Title: ST3GAL1 (CMP-N-acetylneuraminate-beta-galactosamide-alpha-2,3-sialyltransferase 1) in Homo sapiens

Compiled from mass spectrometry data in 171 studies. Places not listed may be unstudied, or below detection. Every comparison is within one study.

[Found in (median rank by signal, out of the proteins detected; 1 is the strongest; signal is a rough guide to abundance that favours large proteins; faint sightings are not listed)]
- tear fluid [#640 of 2400 (5 studies, 380 to 990)]
- pancreas [#1100 of 5400 (2 studies, 260 to 1900)]
- prostate cancer cells [#1500 of 5500 (2 studies, 720 to 2400)]
- LNCaP cells [#1700 of 6000 (7 studies, 730 to 2900)]
- HT-29 cells [#1900 of 6800 (5 studies, 1500 to 3000)]
- HCCLM3 cells [#1800 of 5800 (1 study)]
- PC-3 cells [#2000 of 6400 (9 studies, middle half 1800 to 2400)]
- UPMM3 cells [#1500 of 3200 (1 study)]
- JJN-3 cells [#2600 of 8400 (1 study)]
- prostate cancer organoids [#2400 of 7100 (1 study)]
- sputum [#1200 of 1800 (1 study)]
- NUGC-4 cells [#1400 of 2300 (1 study)]
- OV81.2 cells [#2500 of 7200 (1 study)]
- H441 cells [#2700 of 7600 (1 study)]
- 22Rv1 cells [#2400 of 5600 (6 studies, 2000 to 4800)]
- prostate tumor orthograft (Homo sapiens with Mus musculus) [#1700 of 2700 (1 study)]
- LP-1 cells [#3000 of 8100 (1 study)]
- UPMM2 cells [#1900 of 3000 (1 study)]
- Calu-3 cells (Homo sapiens with Severe acute respiratory syndrome coronavirus 2) [#3000 of 7400 (3 studies, 2500 to 3900)]
- AGS cells [#2500 of 5200 (2 studies, 2300 to 2700)]
- SU.86.86 cells [#3300 of 7900 (1 study)]
- BT-20 cells [#3400 of 8100 (1 study)]
- PEO1 cells [#3000 of 6300 (1 study)]
- monocyte-derived mature dendritic cells [#2300 of 3800 (1 study)]
- iPSC-derived cardioids [#2600 of 4600 (1 study)]
- cardiac organoids [#2700 of 5100 (2 studies, 1900 to 3500)]
- AML cells [#3000 of 6200 (2 studies, 2700 to 3300)]
- bile duct [#2600 of 4600 (1 study)]
- breast tumor [#2200 of 3200 (1 study)]
- MFM223 and MDA-MB-231 cells [#3200 of 6900 (1 study)]
- cultured adipocytes [#3000 of 6000 (1 study)]
- stem cell-derived islets [#2700 of 4700 (1 study)]
- monocyte-derived mature dendritic cells (Homo sapiens with Human alphaherpesvirus 1) [#2400 of 3900 (1 study)]
- mammary xenograft tumor (Homo sapiens with Mus musculus) [#3600 of 8300 (1 study)]
- monocyte-derived macrophages [#2900 of 5000 (2 studies, 2500 to 3300)]
- blood [#2400 of 3400 (1 study)]
- dermal microvascular endothelial cells [#3300 of 6500 (1 study)]
- kidney [#3300 of 6400 (1 study)]
- MM.1S cells [#3100 of 5400 (5 studies, 3000 to 5300)]
- MDA-MB-415 cells [#2700 of 4000 (1 study)]
- dermal lymphatic endothelial cells [#2900 of 4600 (1 study)]
- CD4+ T cells [#3900 of 7700 (2 studies, 3300 to 4400)]
- myocardium [#3500 of 6000 (1 study)]
- Hs 578T cells [#3400 of 5500 (1 study)]
- endothelial colony forming cells [#4100 of 8300 (1 study)]
- CD4+ CAR-T cells [#3300 of 5100 (1 study)]
- MCF7 cells [#4000 of 7400 (6 studies, 3400 to 5400)]
- OV231 cells [#3900 of 7200 (1 study)]
- sperm [#3800 of 6800 (2 studies, 2300 to 5400)]
- liver [#3700 of 6300 (2 studies, 3400 to 4000)]
- THP-1 macrophages [#3500 of 5500 (1 study)]
- exocrine pancreas parenchyma [#3700 of 5900 (1 study)]
- NCI-H1568 cells [#4000 of 7200 (1 study)]
- interventricular septum [#3500 of 5400 (1 study)]
- LM2 cells [#4100 of 7400 (1 study)]
- LNCaP AI cells [#4000 of 6700 (1 study)]
- hepatocytes [#3500 of 5200 (2 studies, 3500 to 3600)]
- metastatic pancreatic ductal adenocarcinoma tumor [#4100 of 7000 (1 study)]
- D283 Med cells [#4800 of 9600 (1 study)]
- U-87 MG cells [#4400 of 7900 (2 studies, 3800 to 5000)]
- EBC-1 cells [#4200 of 7100 (1 study)]
- pleura [#3800 of 5500 (1 study)]
- pancreatic islets [#4200 of 6900 (1 study)]
- ovarian tumor [#4800 of 8900 (1 study)]
- MDA-MB-231 cells [#3800 of 5700 (1 study)]
- enteroids [#4100 of 6300 (1 study)]
- CD8+ CAR-T cells [#4100 of 6400 (1 study)]
- OPM-2 cells [#4700 of 8100 (1 study)]
- LPS141 cells [#4200 of 6600 (1 study)]
- blood outgrowth endothelial cells [#4700 of 8300 (1 study)]
- MV4-11 cells [#4800 of 8400 (2 studies, 3500 to 6100)]
- PSN1 cells [#5000 of 8900 (1 study)]
- liver sinusoidal endothelial cells [#4400 of 6800 (1 study)]
- liver endothelial cells [#5000 of 8400 (1 study)]
- microglia [#4600 of 7200 (1 study)]
- MDA-MB-468 cells [#5100 of 8800 (2 studies, 4200 to 6100)]
- AsPC-1 cells [#4500 of 6700 (1 study)]
- iPSC-derived endothelial cells [#4600 of 6700 (1 study)]
- iPSC-derived macrophages [#5300 of 9100 (1 study)]
- jejunal enteroids [#4600 of 6700 (1 study)]
- lung [#5300 of 8800 (1 study)]
- Merkel cell carcinoma xenograft tumor (Homo sapiens with Mus musculus) [#5800 of 11000 (1 study)]
- articular chondrocytes [#4800 of 7200 (1 study)]
- lung endothelial cells [#5200 of 8500 (1 study)]
- HFFF2 cells (Homo sapiens with Human betaherpesvirus 5) [#4700 of 6800 (1 study)]
- kidney endothelial cells [#5400 of 8500 (1 study)]
- Huh7 cells [#5600 of 9100 (2 studies, 4400 to 6800)]
- HepG2 cells [#5300 of 8000 (6 studies, 4100 to 5700)]
- iPSC-derived cardiomyocytes [#5600 of 8800 (2 studies, 4400 to 6700)]
- lymphoma cell lines [#5700 of 9100 (1 study)]
- NCI-H929 cells [#5600 of 8500 (1 study)]
- cardiac endothelial cells [#5700 of 8400 (1 study)]
- lentoid bodies [#5800 of 8700 (1 study)]
- brain endothelial cells [#5900 of 8500 (1 study)]
- SK-MEL-28 cells [#6900 of 11000 (1 study)]

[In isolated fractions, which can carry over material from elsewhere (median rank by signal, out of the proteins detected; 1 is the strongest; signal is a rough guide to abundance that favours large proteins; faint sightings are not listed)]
- LNCaP cells, extracellular vesicles [#210 of 3800 (1 study)]
- COLO 205 cells, extracellular vesicles [#420 of 2100 (1 study)]
- COLO 205 cells, culture medium [#480 of 2200 (1 study)]
- metastatic melanoma tissue, extracellular vesicles [#800 of 6000 (1 study)]
- HT-29 cells, culture medium [#620 of 2200 (1 study)]
- A549 cells, early endosomes (Homo sapiens with Influenza A virus) [#1700 of 7400 (1 study)]

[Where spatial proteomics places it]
- Golgi apparatus [U2OS cells, fibroblasts, THP-1 cells]
- golgi apparatus [SGBS adipocytes, THP-1 cells]

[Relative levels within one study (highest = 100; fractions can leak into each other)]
- thyroid cancer cells 100, prostate cancer cell lines 70, breast cancer cell lines 36, autonomic ganglia cancer cell lines 35, down to soft tissue cancer cell lines 8
- HCC1937 cells 100, HCC1954 cells 65, HCC1569 cells 58, SK-BR-3 cells 54, down to LCC2 cells 28
- HCC1419 cells 100, MCF7 cells 81, BT-20 cells 80, T47D cells 52, down to CAL-51 cells 29
- SUM185PE cells 100, HCC1937 cells 79, MDA-MB-468 cells 68, MDA-MB-453 cells 64, down to HCC1599 cells 27
- HT-29 cells 100, RKO cells 16, induced pluripotent stem cells 11
- SUP-B15 cells cell surface 100, TOM-1 cells cell surface 45, BV-173 cells cell surface 20, SEM cells cell surface 16, down to EBV B lymphoblastoid cells cell surface 11
- SH-4 cells 100, RPMI-7951 cells 39, G-361 cells 29, SK-MEL-3 cells 20, down to SK-MEL-1 cells 5
- SUP-B15 cells 100, TALL-104 cells 74, CCRF-HSB-2 cells 50, MOLT-16 cells 44, down to KARPAS-45 cells 17
- SU.86.86 cells 100, KYSE-270 cells 10
- SNU-182 cells 100, HepG2 cells 34, PH5CH hepatocytes 12, SNU-387 cells 12, down to HuH-1 cells 7
- LNCaP cells 100, U2OS cells 3, HepG2 cells 2, RKO cells 2, down to HEK293 cells 1
- SNU-182 cells 100, HepG2 cells 34, PH5CH cells 12, SNU-387 cells 12, down to HuH-1 cells 7
- NCI-H1437 cells culture medium 100, NCI-H1975 cells culture medium 41
- fractions of neural stem cells: nucleus 100, cytosol 15

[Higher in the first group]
- long-term zinc treatment vs untreated [human 22Rv1 prostate cancer cells]: 1.7x (n=3)
- 22Rv1 prostate cancer cells vs benign RWPE-1 cells, both in MEM [human 22Rv1 prostate cancer cells vs human RWPE-1 benign prostate epithelial cells]: 9.7x (n=3)
- triple-negative breast tumor vs matched adjacent non-tumor tissue [surgically resected breast tissue from patients with triple-negative breast cancer]: 3.6x (n=9)
- alpha variant SARS-CoV-2 (7 days) vs not infected [human Calu-3 lung adenocarcinoma cells]: 1.3x (n=3)
- cortical organoids (IDMA medium) vs undifferentiated iPSCs [10-week cortical organoids differentiated from human induced pluripotent stem cells vs human induced pluripotent stem cells (UCLiOO017-A-1 line)]: quantified only in IDMA organoid (n=3)
- cortical organoids (BrainPhys medium) vs undifferentiated iPSCs [10-week cortical organoids differentiated from human induced pluripotent stem cells vs human induced pluripotent stem cells (UCLiOO017-A-1 line)]: quantified only in BrainPhys organoid (n=3)
- embryoid body differentiation vs undifferentiated stem cells [embryoid bodies differentiated from human HS980 embryonic stem cells vs human HS980 embryonic stem cells]: 3.3x (n=3)
- TGFB1 (10 ng/mL, 48 h) vs untreated [human HCCLM3 hepatocellular carcinoma cells]: 1.9x (n=3)
- serum-free substitute vs fetal bovine serum at seeding, 1 week culture [3D spheroids of primary human hepatocytes]: 2x (n=4)
- serum-free substitute vs fetal bovine serum at seeding, 3 weeks culture [3D spheroids of primary human hepatocytes]: 1.5x (n=4)
- LYN knockout vs wild type [secreted proteins in serum-free conditioned medium of human HS-5 bone marrow stromal cells]: quantified only in LYN KO (n=3)
- RSL3 vs vehicle (DMSO) [human HT-1080 fibrosarcoma cells]: 1.3x (n=3)
- day 60 vs day 5 of maturation, cTnC D65A mutant [human iPSC-derived cardiomyocytes]: 23x (n=3)
- day 17 of differentiation vs day 0 [human induced pluripotent stem cells differentiated into keratinocytes in culture]: quantified only in Day 17 (n=5)
- 10 nM obatoclax (24 h) vs DMSO, in P525L mutant FUS-eGFP neurons [iPSC-derived neurons expressing FUS-eGFP]: 4.1x
- day 9 of differentiation vs day 0 iPSCs [human Ff-I01 iPSCs differentiated into hepatocyte-like cells in 2D culture]: 2.7x (n=3)
- day 11 of differentiation vs day 0 iPSCs [human Ff-I01 iPSCs differentiated into hepatocyte-like cells in 2D culture]: 5.6x (n=3)
- day 13 of differentiation vs day 0 iPSCs [human Ff-I01 iPSCs differentiated into hepatocyte-like cells in 2D culture]: 5.1x (n=3)
- day 17 of differentiation vs day 0 iPSCs [human Ff-I01 iPSCs differentiated into hepatocyte-like cells in 2D culture]: 5.2x (n=2)
- day 21 of differentiation vs day 0 iPSCs [human Ff-I01 iPSCs differentiated into hepatocyte-like cells in 2D culture]: 3.1x (n=3)
- erdafitinib-resistant vs parental [human JMSU1 bladder cancer cells]: 2.5x (n=3)
- hepatocellular carcinoma tumor vs adjacent non-tumor tissue [liver tissue from patients with hepatocellular carcinoma]: 2x (n=124)
- hepatocellular carcinoma tumor vs matched adjacent non-tumor tissue [liver tissue of hepatocellular carcinoma patients]: 3.9x (n=8)
- hepatocellular carcinoma tumor vs adjacent non-tumorous liver [immune cell-depleted cell pellets (tumor, hepatocyte and stromal cells) from liver tissue of patients with hepatocellular carcinoma]: 2.1x (n=29)
- LNCaP prostate cancer cells vs benign RWPE-1 cells, both in MEM [human LNCaP prostate cancer cells vs human RWPE-1 benign prostate epithelial cells]: 5.8x (n=3)
- 10 nM R1881 vs ethanol vehicle [human LNCaP cells grown in charcoal-stripped serum medium]: 2.3x (n=3)
- compound T (48 h) vs DMSO [human LNCaP cells]: 1.5x (n=3)
- co-culture with MDA-MB-231 cells (24 h, Transwell) vs culture alone [human MCF7 breast cancer cells]: 1.6x (n=3)
- co-culture with neural progenitor cells vs spheroids alone [human MCF-7 breast cancer cells FACS-sorted from 3D spheroids]: 1.4x (n=4)
- long-term estrogen-deprived (LTED) vs parental, both serum-starved and unstimulated [human MCF7 breast cancer cells]: quantified only in LTED 0 min (n=3)
- tamoxifen-resistant (TAMR) vs parental, both serum-starved and unstimulated [human MCF7 breast cancer cells]: quantified only in TAMR 0 min (n=3)
- long-term estrogen-deprived (LTED) cells in their own estrogen-free medium vs parental cells in normal medium [human MCF7 breast cancer cells]: 11x (n=3)
- tamoxifen-resistant (TAMR) cells with 4-hydroxytamoxifen vs parental cells in normal medium [human MCF7 breast cancer cells]: 3.9x (n=3)
- long-term estrogen deprivation vs parental regular medium [human MCF7 breast cancer cells]: 13x (n=3)
- palbociclib (7 days) vs DMSO, in serum-containing medium [human MDA-MB-231 breast cancer cells]: 1.3x (n=2)
- DOT1L inhibitor plus EZH2 inhibitor vs DMSO [human OCI-Ly18 diffuse large B cell lymphoma cells]: quantified only in Combination (n=4)
- PC3 prostate cancer cells vs benign RWPE-1 cells, both in MEM [human PC3 prostate cancer cells vs human RWPE-1 benign prostate epithelial cells]: 7.7x (n=3)
- 10 µM TBBPA vs DMSO (4 days) [in vitro differentiated human SGBS adipocytes]: 1.8x (n=4)
- 10 µM TCBPA vs DMSO (4 days) [in vitro differentiated human SGBS adipocytes]: 1.8x (n=4)
- 10 µM TCBPA vs DMSO (8 days) [in vitro differentiated human SGBS adipocytes]: 2.3x (n=4)

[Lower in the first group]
- ITM2B knockdown vs control [migrasomes purified from human 786-O renal carcinoma cells]: 1.6x (n=3)
- SARS-CoV-2 infection (24 h) vs mock [human Calu-3 cells]: 1.6x (n=3)
- Torin vs DMSO [cultured human cells (FamC set)]: 1.4x (n=4)
- 14 days on 3D PDMS scaffolds vs day 0 [CD34-positive hematopoietic stem cells from mobilized peripheral blood of healthy donors, expanded in vitro]: 4.2x (n=4)
- passage 0 vs day 17 of differentiation [human induced pluripotent stem cells differentiated into keratinocytes in culture]: 1.9x (n=5)
- large cell neuroendocrine carcinoma vs adenocarcinoma [early-stage non-small cell lung cancer tumours]: 1.5x (n=10)
- IFN-γ (48 h) vs no IFN-γ, both with negative control siRNA [human NCI-H1944 lung adenocarcinoma cells]: 1.3x (n=3)
- P3H1 siRNA vs control siRNA [human PANC-1 pancreatic cancer cells]: 1.8x (n=3)
- 5 uM brequinar (7 days) vs DMSO [human PaTu-8902 pancreatic cancer cells]: 1.4x (n=3)
- signet ring carcinoma cells vs non-cancerous epithelial cells [laser-microdissected cells from formalin-fixed prostate tissue of a patient with signet ring cell carcinoma]: 3.3x (n=3)
- differentiation for 10 days vs undifferentiated, wild type [human SH-SY5Y neuroblastoma cells]: 1.6x (n=3)
- MVA infection (12 h) vs mock-infected (12 h) [PMA-differentiated human THP-1 macrophages]: 1.3x (n=2)
- MVA infection with cytosine arabinoside (12 h) vs mock-infected (12 h) [PMA-differentiated human THP-1 macrophages]: 1.3x (n=2)
- temozolomide for 6 days vs untreated [human U251 glioblastoma cells under continuous temozolomide treatment]: 1.6x (n=5)
- H2O2 (20 min) vs untreated [chromatin fraction of human U2OS cells]: 2.4x (n=4)
- TBXT-inhibiting DARPin D4 vs control DARPin E3_5, both with non-targeting sgRNA [human UM-Chor1 chordoma cells expressing Cas9]: 3.2x (n=3)
- TBXT-inhibiting DARPin D4 vs control DARPin E3_5, both with IGFBP3 knockout [human UM-Chor1 chordoma cells expressing Cas9]: 3.6x (n=3)

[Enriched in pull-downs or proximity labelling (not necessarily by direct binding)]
- nanoparticle set B enrichment vs no nanoparticles [human cerebrospinal fluid peptides in the flow-through of mixed-mode anion exchange glycopeptide enrichment]: quantified only in Nanoparticle B (n=2)

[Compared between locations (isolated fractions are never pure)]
- late vs early endosomes, infected without amphotericin B [Homo sapiens A549 cells]: 2.6x lower (n=3)
- HT-29 cells vs iPSCs [Homo sapiens]: 8.8x higher (n=3)
- nucleus vs cytosol [human neural stem cells]: 5.7x higher (n=4)